**Mus musculus Gclc, Glutamate--cysteine ligase catalytic subunit (entries 1 to 180 of 361)**

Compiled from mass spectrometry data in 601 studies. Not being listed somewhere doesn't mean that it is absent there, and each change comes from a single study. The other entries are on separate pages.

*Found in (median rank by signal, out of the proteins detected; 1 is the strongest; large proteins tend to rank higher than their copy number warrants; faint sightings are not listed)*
podocytes [no. 130 of 7400 (1 study)]
reprogrammed hepatocytes [no. 100 of 3800 (1 study)]
AML12 cells [no. 260 of 4100 (3 studies, 250 to 1600)]
lens fiber cells [no. 230 of 2300 (1 study)]
alveolar type 2 cells [no. 310 of 3700 (1 study)]
reticulocytes [no. 310 of 2000 (1 study)]
liver [no. 480 of 4500 (94 studies, middle half 370 to 640)]
kidney [no. 540 of 4800 (28 studies, middle half 460 to 720)]
cortical astrocytes [no. 650 of 6500 (1 study)]
primary hepatocytes [no. 570 of 4900 (2 studies, 280 to 860)]
cortico-hippocampal neurons [no. 590 of 3800 (1 study)]
muscle [no. 590 of 3500 (1 study)]
kidney (Mus musculus with Mouse kidney parvovirus) [no. 500 of 2100 (1 study)]
lung [no. 830 of 5700 (19 studies, middle half 650 to 1200)]
hepatocytes [no. 700 of 3900 (5 studies, 320 to 2000)]
spermatogonia [no. 870 of 5900 (2 studies, 690 to 1000)]
pancreas [no. 1100 of 7400 (2 studies, 610 to 1500)]
spermatocytes [no. 1000 of 7000 (1 study)]
type II pneumocytes [no. 500 of 1600 (1 study)]
skin fibroblasts [no. 920 of 5400 (1 study)]
glomeruli [no. 1200 of 9700 (1 study)]
forebrain [no. 1100 of 7600 (1 study)]
midbrain [no. 940 of 5100 (1 study)]
liver sinusoidal endothelial cells [no. 1100 of 6500 (1 study)]
large intestine [no. 1200 of 7300 (1 study)]
kidney cortex [no. 580 of 1700 (2 studies, 570 to 600)]
urine [no. 640 of 2000 (1 study)]
cortical cultures [no. 940 of 4200 (1 study)]
cornea [no. 430 of 880 (1 study)]
hypothalamus [no. 1100 of 6200 (6 studies, 680 to 1600)]
nucleus accumbens [no. 1100 of 5400 (1 study)]
gonadal adipose tissue [no. 1200 of 6400 (1 study)]
cecum [no. 1000 of 4200 (1 study)]
bone marrow pro/pre-B cells [no. 1000 of 4200 (1 study)]
cornea (Mus musculus with Homo sapiens) [no. 450 of 830 (1 study)]
cultured microglia [no. 1300 of 7000 (1 study)]
E0771 cells [no. 1200 of 6000 (1 study)]
hippocampal neurons [no. 1400 of 7300 (2 studies, 890 to 1900)]
astrocytes [no. 1300 of 6800 (2 studies, 1300 to 1400)]
thalamus [no. 1500 of 8800 (1 study)]
neuroblastoma tumor [no. 1500 of 8200 (2 studies, 1300 to 1800)]
blood serum [no. 520 of 950 (2 studies, 300 to 740)]
lung fibroblasts [no. 1400 of 7100 (1 study)]
cortical cultures (Mus musculus with Human alphaherpesvirus 1) [no. 1100 of 4100 (1 study)]
muscle-tendon junction [no. 1000 of 3400 (1 study)]
preosteoclasts [no. 1300 of 5600 (1 study)]
cancer-associated fibroblasts [no. 1300 of 5500 (1 study)]
N9 microglia [no. 1400 of 6300 (1 study)]
lung tumor-derived cells [no. 760 of 1800 (1 study)]
B16 cells [no. 1400 of 5600 (1 study)]
trachea [no. 650 of 1300 (1 study)]
round spermatids [no. 1400 of 6100 (2 studies, 1200 to 1700)]
LLC cells [no. 1400 of 5500 (1 study)]
C2C12 cells [no. 1500 of 6100 (2 studies, 1200 to 1700)]
BMA3.1A7 cells [no. 1400 of 5500 (1 study)]
abscess interface (Mus musculus with Staphylococcus aureus) [no. 890 of 2200 (1 study)]
J774A.1 cells [no. 1500 of 5900 (1 study)]
pancreatic cancer organoids [no. 1400 of 5100 (1 study)]
RAW264.7 cells (Mus musculus with Streptococcus suis) [no. 1100 of 2800 (1 study)]
testis [no. 1500 of 5200 (9 studies, middle half 1400 to 1800)]
pluripotent stem cells [no. 1700 of 7000 (1 study)]
sperm [no. 1300 of 4200 (3 studies, 1000 to 1800)]
striatum [no. 1500 of 5400 (8 studies, middle half 1300 to 1600)]
NSC-34 cells [no. 1600 of 6300 (1 study)]
small intestine [no. 1600 of 6000 (2 studies, 980 to 2300)]
tenocytes [no. 1700 of 6200 (1 study)]
IMG microglial cells [no. 1900 of 7700 (2 studies, 1200 to 2500)]
immortalized macrophages [no. 1500 of 4900 (1 study)]
spinal cord neural stem cells [no. 1600 of 5400 (1 study)]
ovary [no. 1800 of 6900 (2 studies, 1100 to 2400)]
proximal colon [no. 1600 of 5900 (1 study)]
brain [no. 1500 of 5100 (39 studies, middle half 1400 to 1900)]
corpus callosum [no. 1500 of 5100 (2 studies, 1100 to 1900)]
spleen [no. 1700 of 6600 (11 studies, middle half 1100 to 2100)]
femur [no. 1700 of 6200 (1 study)]
RAW264.7 cells [no. 1600 of 5300 (3 studies, 1500 to 2200)]
bone marrow [no. 1500 of 4400 (4 studies, 650 to 1500)]
cerebral cortex [no. 1700 of 5600 (12 studies, middle half 1500 to 2000)]
blood plasma [no. 790 of 1200 (4 studies, 580 to 1000)]
frontal cortex [no. 1700 of 5400 (2 studies, 1600 to 1800)]
NIH-3T3 cells [no. 1700 of 5700 (5 studies, 930 to 3200)]
distal colon [no. 1800 of 6000 (1 study)]
kidney tubules [no. 1800 of 6100 (2 studies, 1700 to 1900)]
Paneth cells (Mus musculus with Salmonella enterica) [no. 1600 of 4600 (1 study)]
tendon [no. 1400 of 3600 (1 study)]
lens [no. 1300 of 3100 (2 studies, 1100 to 1500)]
forearm bone [no. 1900 of 6400 (1 study)]
pelvis [no. 1800 of 6100 (1 study)]
ML-1 cells [no. 2000 of 7000 (1 study)]
visceral adipose tissue [no. 2200 of 8700 (1 study)]
Paneth cells [no. 1600 of 4600 (1 study)]
B16-F10 cells [no. 2000 of 7400 (1 study)]
subcutaneous adipose tissue [no. 2200 of 8700 (1 study)]
GT1-7 cells [no. 1500 of 3700 (1 study)]
CLU177 cells [no. 1500 of 4100 (1 study)]
liver endothelial cells [no. 1500 of 4100 (1 study)]
intestinal organoids [no. 1600 of 4600 (3 studies, 1300 to 2400)]
pericytes [no. 1700 of 5000 (1 study)]
prefrontal cortex [no. 1800 of 5600 (4 studies, 1400 to 3500)]
pancreatic cancer cells [no. 2100 of 7100 (1 study)]
sublingual gland [no. 1500 of 3900 (1 study)]
BV-2 cells [no. 1900 of 6000 (5 studies, 1300 to 1900)]
thoracic aorta [no. 2200 of 7900 (1 study)]
quadriceps muscle [no. 1600 of 4200 (2 studies, 1200 to 2000)]
microglia [no. 1900 of 6000 (9 studies, middle half 1800 to 1900)]
pre-B cells [no. 1400 of 3000 (2 studies, 1300 to 1400)]
soleus muscle [no. 1700 of 4800 (5 studies, 1500 to 2600)]
colon (Mus musculus with Citrobacter rodentium) [no. 1700 of 4700 (1 study)]
hippocampus [no. 1700 of 4500 (37 studies, middle half 1400 to 2000)]
cortex [no. 1600 of 4200 (3 studies, 1300 to 2100)]
aorta [no. 1700 of 4400 (3 studies, 890 to 2300)]
bEnd.3 cells [no. 1900 of 5300 (2 studies, 1700 to 2000)]
stomach [no. 2200 of 7700 (3 studies, 1200 to 3200)]
lung adenocarcinoma cells [no. 1900 of 5500 (1 study)]
pulmonary artery smooth muscle cells [no. 1200 of 2200 (1 study)]
spleen B cells [no. 2000 of 5900 (2 studies, 1900 to 2100)]
retina [no. 1800 of 4500 (9 studies, middle half 1300 to 2600)]
intestinal crypts [no. 1700 of 4100 (1 study)]
nucleus pulposus [no. 1700 of 4300 (1 study)]
calvaria [no. 1800 of 4600 (1 study)]
gastrocnemius muscle [no. 1800 of 4700 (2 studies, 1000 to 2600)]
spleen T cells [no. 1500 of 3300 (1 study)]
ileum [no. 2100 of 6100 (1 study)]
dorsal root ganglion [no. 2400 of 7900 (3 studies, 1800 to 3300)]
olfactory bulb [no. 1600 of 3600 (3 studies, 1300 to 1900)]
alveolar macrophages [no. 1700 of 4000 (1 study)]
heart [no. 1900 of 4700 (9 studies, middle half 1700 to 3300)]
saliva [no. 1400 of 2700 (1 study)]
diaphragm [no. 2100 of 6100 (1 study)]
immortalized bone marrow-derived macrophages [no. 1800 of 4400 (5 studies, 1600 to 2600)]
activated B cells [no. 2500 of 7800 (2 studies, 2300 to 2600)]
epididymal white adipose tissue [no. 2200 of 6200 (3 studies, 1800 to 2400)]
C2C12 myoblasts [no. 1200 of 1700 (1 study)]
muscle stem cells [no. 2200 of 5900 (2 studies, 1800 to 2500)]
Hoxb8-derived macrophages [no. 2000 of 5100 (2 studies, 1200 to 2800)]
cortical neurons (Mus musculus with West Nile virus) [no. 2000 of 4800 (1 study)]
bone marrow inflammatory monocytes [no. 2400 of 6700 (1 study)]
Neuro-2a cells [no. 2500 of 7200 (2 studies, 1300 to 3600)]
thymus [no. 2600 of 7800 (3 studies, 2100 to 3000)]
sciatic nerve [no. 2200 of 5500 (6 studies, 1400 to 3000)]
kidney abscess (Mus musculus with Staphylococcus aureus) [no. 1300 of 2100 (1 study)]
cerebellum [no. 2000 of 4500 (10 studies, middle half 1500 to 2300)]
dentate gyrus [no. 1800 of 3800 (2 studies, 1700 to 1900)]
B cells [no. 2400 of 6800 (2 studies, 2100 to 2800)]
macrophages [no. 2200 of 5500 (2 studies, 1800 to 2600)]
kidney glomerulus [no. 2800 of 8800 (1 study)]
cortical neurons [no. 2300 of 5800 (6 studies, 1500 to 5900)]
gastric epithelial cells [no. 2000 of 4400 (1 study)]
intestine [no. 2400 of 6000 (4 studies, 1200 to 5000)]
CD4+ T cells [no. 2600 of 7100 (6 studies, 2300 to 5100)]
right atrium [no. 2300 of 5500 (2 studies, 2100 to 2500)]
intestinal epithelial cells [no. 2600 of 7300 (1 study)]
dentate gyrus granule cell layer [no. 1900 of 3700 (1 study)]
blood progenitor cells [no. 2800 of 8300 (1 study)]
bone marrow-derived macrophages (Mus musculus with Mycobacterium avium) [no. 1400 of 2100 (1 study)]
bone marrow-derived macrophages [no. 2400 of 6100 (9 studies, middle half 1700 to 2800)]
small cell lung cancer cells [no. 2400 of 5700 (1 study)]
glomerular endothelial cells [no. 2000 of 4000 (1 study)]
hippocampal CA pyramidal cell layer [no. 1900 of 3800 (1 study)]
brain endothelial cells [no. 2500 of 6400 (2 studies, 2000 to 3000)]
embryonic fibroblasts [no. 2500 of 6400 (19 studies, middle half 2100 to 3100)]
neocortex [no. 2300 of 5100 (1 study)]
subcutaneous white adipose tissue [no. 2500 of 6100 (3 studies, 1400 to 2900)]
Pfa1 cells [no. 2000 of 4100 (1 study)]
LM3 cells [no. 2400 of 5800 (1 study)]
heart left ventricle [no. 2300 of 5100 (2 studies, 2000 to 2600)]
embryo head [no. 2700 of 7400 (1 study)]
retinal progenitor cells [no. 2200 of 4700 (1 study)]
colon epithelial cells [no. 2500 of 5800 (4 studies, 1300 to 3100)]
pancreatic islets [no. 2800 of 7200 (4 studies, 2400 to 3300)]
Hepa 1-6 cells [no. 2600 of 6100 (2 studies, 2200 to 3000)]
ventral tegmental area [no. 1900 of 3200 (1 study)]
peripheral nerve [no. 1800 of 2900 (1 study)]
spinal cord [no. 1900 of 3400 (4 studies, 1600 to 2300)]
calvarial osteoblasts [no. 2300 of 4800 (1 study)]
hepatoma cells [no. 3100 of 8600 (1 study)]
synovial fluid cells [no. 1900 of 3100 (1 study)]
blood myeloid cells [no. 2600 of 6000 (1 study)]
inhibitory forebrain neurons [no. 2100 of 3800 (1 study)]
neural retina [no. 2700 of 6200 (2 studies, 2400 to 3000)]